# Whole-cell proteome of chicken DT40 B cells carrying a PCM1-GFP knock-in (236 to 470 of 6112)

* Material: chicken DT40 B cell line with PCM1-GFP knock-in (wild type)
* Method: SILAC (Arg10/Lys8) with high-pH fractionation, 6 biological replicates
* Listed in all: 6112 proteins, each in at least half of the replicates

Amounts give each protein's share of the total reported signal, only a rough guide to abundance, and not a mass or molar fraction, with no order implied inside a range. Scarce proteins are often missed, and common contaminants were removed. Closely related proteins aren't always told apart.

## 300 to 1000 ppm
* A0A1D5NTC3 (Microtubule-associated protein)
* A0A1D5NXZ9 (Isoform of A0A1D5PLK5, Uncharacterized protein)
* A0A1D5P4K6 (Uncharacterized protein)
* A0A1D5P7P7 (Uncharacterized protein)
* A0A1D5P810 (Uncharacterized protein)
* A0A1D5PG30 (Uncharacterized protein)
* A0A1D5PII6 (RuvB-like helicase)
* A0A1D5PJ54 (Uncharacterized protein)
* A0A1D5PPL7 (Uncharacterized protein)
* A0A1D5PR64 (Uncharacterized protein)
* A0A1D5PR95 (Uncharacterized protein)
* ABCE1 (Uncharacterized protein)
* ABCF2 (Uncharacterized protein)
* ACAA2 (Uncharacterized protein)
* ACAC (Acetyl-CoA carboxylase)
* ACAD9 (Uncharacterized protein)
* ACAT1 (Uncharacterized protein)
* ACTN4 (Isoform of Q90734, Alpha-actinin-4)
* ADH5 (Isoform of A0A1D5PAI6, S-(hydroxymethyl)glutathione dehydrogenase)
* ADSL (Adenylosuccinate lyase)
* AK2 (Uncharacterized protein)
* ALDH18A1 (Isoform of A0A1D5PL38, Uncharacterized protein)
* ALYREF (Uncharacterized protein)
* ANP32E (Acidic leucine-rich nuclear phosphoprotein 32 family member E)
* API5 (Apoptosis inhibitor 5)
* ARCN1 (Coatomer subunit delta)
* ATP2A2 (Sarcoplasmic/endoplasmic reticulum calcium ATPase 2)
* ATP5C1 (Isoform of H9KZF8, ATP synthase subunit gamma)
* ATP5J (ATP synthase-coupling factor 6, mitochondrial)
* BLMH (Bleomycin hydrolase)
* BTAF1 (Uncharacterized protein)
* BTF3L4 (Transcription factor BTF3 homolog 4)
* BZW2 (eIF5-mimic protein 1)
* CAP1 (Adenylyl cyclase-associated protein)
* CAPRIN1 (Cytoplasmic activation-proliferation-associated protein 1)
* CDC37 (Hsp90 co-chaperone Cdc37)
* CDK1 (Cyclin-dependent kinase 1)
* CHD4 (Uncharacterized protein)
* CHMP4B (Charged multivesicular body protein 4b)
* CHTOP (Uncharacterized protein)
* CKAP5 (Uncharacterized protein)
* CLIP1 (CAP-Gly domain-containing linker protein 1)
* CNDP2 (Uncharacterized protein)
* COPA (Coatomer subunit alpha)
* COPB1 (Coatomer subunit beta)
* COPB2 (Coatomer subunit beta)
* CORO1C (Isoform of A0A1D5PCT4, Coronin)
* CSDE1 (Uncharacterized protein)
* CSNK2A1 (Casein kinase II subunit alpha)
* DARS (Aspartate--tRNA ligase, cytoplasmic)
* DBI (Acyl-CoA-binding protein)
* DCTN2 (Dynactin subunit 2)
* DDB1 (DNA damage-binding protein 1)
* DDX1 (ATP-dependent RNA helicase DDX1)
* DDX50 (Uncharacterized protein)
* DDX6 (Probable ATP-dependent RNA helicase DDX6)
* DECR1 (Uncharacterized protein)
* DHX15 (Uncharacterized protein)
* DKC1 (H/ACA ribonucleoprotein complex subunit DKC1)
* E1C043 (Uncharacterized protein)
* E1C1G5 (Uncharacterized protein)
* ECI1 (Isoform of A0A1D5P3S9, Uncharacterized protein)
* EIF2B (Eukaryote initiation factor 2 beta)
* EIF3B (Isoform of A0A1D5PW68, Eukaryotic translation initiation factor 3 subunit B)
* EIF3E (Eukaryotic translation initiation factor 3 subunit E)
* EIF3L (Eukaryotic translation initiation factor 3 subunit L)
* EIF4G2 (Isoform of O73777, Eukaryotic translation initiation factor 4 gamma 2)
* EIF4H (Isoform of A0A1L1S0V6, Uncharacterized protein)
* EIF5 (Uncharacterized protein)
* EIF5A1 (Eukaryotic translation initiation factor 5A-1)
* EIF5B (Uncharacterized protein)
* EIF6 (Eukaryotic translation initiation factor 6)
* EPS15 (Uncharacterized protein)
* ERGIC1 (Isoform of E1C2I3, Uncharacterized protein)
* ETFA (Isoform of F1N9U8, Uncharacterized protein)
* FAM120A (Uncharacterized protein)
* FARSA (Phenylalanine--tRNA ligase alpha subunit)
* FARSB (Uncharacterized protein)
* FUBP1 (Uncharacterized protein)
* GCN1 (Uncharacterized protein)
* Gga.13539 (Uncharacterized protein)
* Gga.6352 (Trifunctional enzyme subunit beta, mitochondrial)
* Gga.8044 (Thioredoxin-dependent peroxide reductase, mitochondrial)
* GLUD1 (Glutamate dehydrogenase 1, mitochondrial)
* GOT1 (Aspartate aminotransferase, cytoplasmic)
* GSPT1 (Uncharacterized protein)
* GSTM2 (Glutathione S-transferase 2)
* GSTO1 (Uncharacterized protein)
* HARS (Uncharacterized protein)
* HBAD (Hemoglobin subunit alpha-D)
* HDLBP (Vigilin)
* HMGCS1 (Hydroxymethylglutaryl-CoA synthase, cytoplasmic)
* HN1L (HN1-like protein)
* HNRNPDL (Heterogeneous nuclear ribonucleoprotein D-like)
* HP1BP3 (Heterochromatin protein 1-binding protein 3)
* HSP90AB1 (Heat shock cognate protein HSP 90-beta)
* IARS (Isoform of A0A1D5P2D5, Uncharacterized protein)
* IQGAP2 (Uncharacterized protein)
* KARS (Lysine--tRNA ligase)
* KIF11 (Uncharacterized protein)
* KIF15 (Uncharacterized protein)
* LAP3 (Isoform of F1NHL4, Uncharacterized protein)
* LARP1 (Uncharacterized protein)
* LARS (Uncharacterized protein)
* LASP1 (Uncharacterized protein)
* LMNB1 (Lamin-B1)
* LOC396098 (Uncharacterized protein)
* LOC419333 (Uncharacterized protein)
* LOC426023 (Isoform of A0A1D5PD11, Uncharacterized protein)
* LONP1 (Lon protease homolog, mitochondrial)
* LSS (Terpene cyclase/mutase family member)
* MAPRE1 (Microtubule-associated protein RP/EB family member 1)
* MATR3 (Nuclear protein matrin 3)
* MCM2 (DNA helicase)
* MCM4 (DNA helicase)
* MCM5 (DNA helicase)
* MCM6 (Isoform of A0A1L1RJH3, DNA helicase)
* MCMBP (Mini-chromosome maintenance complex-binding protein)
* MDH1 (Malate dehydrogenase, cytoplasmic)
* MRPL12 (Uncharacterized protein)
* MSH2 (DNA mismatch repair protein)
* MSN (Isoform of A0A1D5PX24, Uncharacterized protein)
* MYH10 (Isoform of Q789A4, Nonmuscle myosin heavy chain)
* NAA15 (Uncharacterized protein)
* NAP1L1 (Uncharacterized protein)
* NFS1 (Uncharacterized protein)
* NONO (Uncharacterized protein)
* NPEPL1 (Uncharacterized protein)
* NSFL1C (NSFL1 cofactor p47)
* NUMA1 (Isoform of A0A1D5PGT1, Uncharacterized protein)
* NUP153 (Uncharacterized protein)
* PAFAH1B2 (Platelet-activating factor acetylhydrolase IB subunit alpha2)
* PDHA1 (Isoform of A0A1D5PEH3, Pyruvate dehydrogenase E1 component subunit alpha)
* PGD (Isoform of A0A1D5PBL8, 6-phosphogluconate dehydrogenase, decarboxylating)
* PRDX6 (Peroxiredoxin-6)
* PRPF8 (Uncharacterized protein)
* PRPS1 (Uncharacterized protein)
* PSAP (Prosaposin)
* PSMA1 (Proteasome subunit alpha type-1)
* PSMA3 (Proteasome subunit alpha type)
* PSMB1 (Proteasome subunit beta type)
* PSMC1 (26S proteasome regulatory subunit 4)
* PSMC3 (Uncharacterized protein)
* PSMC5 (Uncharacterized protein)
* PSMC6 (Isoform of F1NCS8, Uncharacterized protein)
* PSMD1 (26S proteasome non-ATPase regulatory subunit 1)
* PSMD13 (26S proteasome non-ATPase regulatory subunit 13)
* PSMD3 (Isoform of A0A1D5P9K2, Uncharacterized protein)
* PSMD6 (Uncharacterized protein)
* PTPRC (Isoform of A0A1D5PR76, Uncharacterized protein)
* R4GLV4 (Uncharacterized protein)
* RANBP1 (Uncharacterized protein)
* RANBP2 (Uncharacterized protein)
* RAP1A (Uncharacterized protein)
* RBBP4 (Histone-binding protein RBBP4)
* RBMX (Uncharacterized protein)
* RCN2 (Uncharacterized protein)
* RPA1 (Replication protein A 70 kDa DNA-binding subunit)
* RPL10 (Large ribosomal subunit protein uL16)
* RPL12 (Uncharacterized protein)
* RPL19 (Isoform of Q5ZKK8, Ribosomal protein L19)
* RPL21 (Uncharacterized protein)
* RPL23 (Isoform of E1BY89, Uncharacterized protein)
* RPL26 (Large ribosomal subunit protein uL24)
* RPL27 (Large ribosomal subunit protein eL27)
* RPL28 (Isoform of Q5F346, Uncharacterized protein)
* RPL3 (Isoform of A0A1D5NUI1, Uncharacterized protein)
* RPL35A (Isoform of F1NQ35, Uncharacterized protein)
* RPL36 (Large ribosomal subunit protein eL36)
* RPL6 (Isoform of Q8UWG7, 60S ribosomal protein L6)
* RPL7 (Large ribosomal subunit protein uL30)
* RPL8 (Uncharacterized protein)
* RPN2 (Isoform of P80897, Dolichyl-diphosphooligosaccharide--protein glycosyltransferase subunit 2)
* RPS10 (Uncharacterized protein)
* RPS12 (Small ribosomal subunit protein eS12)
* RPS15 (Small ribosomal subunit protein uS19)
* RPS15A (Isoform of F1NXW3, Uncharacterized protein)
* RPS16 (Uncharacterized protein)
* RPS21 (40S ribosomal protein S21)
* RPS6 (Small ribosomal subunit protein eS6)
* RPS7 (Isoform of A0A1D5PFB4, Uncharacterized protein)
* RPS8 (Isoform of A0A1D5PT58, 40S ribosomal protein S8)
* RSL1D1 (Uncharacterized protein)
* RTCB (tRNA-splicing ligase RtcB homolog)
* SARNP (Isoform of A0A1D5NXU6, Uncharacterized protein)
* SCP2 (Sterol carrier protein 2)
* SDHA (Succinate dehydrogenase [ubiquinone] flavoprotein subunit, mitochondrial)
* SEC61B (Uncharacterized protein)
* SEPT11 (Septin)
* SEPT6 (Septin)
* SEPT7 (Uncharacterized protein)
* SEPT9 (Uncharacterized protein)
* SF3A1 (Isoform of A0A1D5PC32, Uncharacterized protein)
* SF3B3 (Uncharacterized protein)
* SLC25A3 (Isoform of A0A1D5PS40, Uncharacterized protein)
* SLK (Uncharacterized protein)
* SMC2 (Structural maintenance of chromosomes protein 2)
* SMC3 (Structural maintenance of chromosomes protein)
* SMC4 (Structural maintenance of chromosomes protein)
* SNU13 (Uncharacterized protein)
* SOD1 (Superoxide dismutase [Cu-Zn])
* SPTBN1 (Spectrin beta chain)
* SRSF2 (Serine/arginine-rich splicing factor 2)
* SRSF6 (Isoform of E1C270, Uncharacterized protein)
* SSR1 (Uncharacterized protein)
* SSRP1 (FACT complex subunit SSRP1)
* STMN1 (Stathmin)
* STRAP (Serine-threonine kinase receptor-associated protein)
* SUMO2 (Small ubiquitin-related modifier 2)
* TALDO1 (Transaldolase)
* TARS (Uncharacterized protein)
* TBRG4 (Uncharacterized protein)
* TCEA1 (Isoform of F1NP36, Uncharacterized protein)
* TCERG1 (Isoform of A0A1D5NTY1, Uncharacterized protein)
* TCOF1 (Uncharacterized protein)
* TFRC (Isoform of Q90997, Transferrin receptor protein 1)
* THRAP3 (Uncharacterized protein)
* TPP2 (Isoform of A0A1D5P774, Uncharacterized protein)
* TUBB6 (Tubulin beta-5 chain)
* TXNDC5 (Uncharacterized protein)
* UBA52 (Isoform of P62985, Ubiquitin-60S ribosomal protein L40)
* UBAP2L (Isoform of A0A1D5PVZ8, Uncharacterized protein)
* UBE2V1 (Ubiquitin-conjugating enzyme E2 variant 1)
* UCHL5 (Ubiquitin carboxyl-terminal hydrolase)
* UMPS (Uncharacterized protein)
* UQCRC2 (Uncharacterized protein)
* USP14 (Uncharacterized protein)
* USP5 (Ubiquitinyl hydrolase 1)
* VAPA (Uncharacterized protein)
* VAPB (Isoform of A0A1L1RTX9, Uncharacterized protein)
* VDAC3 (Isoform of A0A1D5Q021, Uncharacterized protein)
* VPS35 (Vacuolar protein sorting-associated protein 35)
* XPO1 (Uncharacterized protein)
* XPO5 (Isoform of A0A1D5PSL9, Uncharacterized protein)
* YARS (Isoform of Q5ZJ08, Tyrosine--tRNA ligase, cytoplasmic)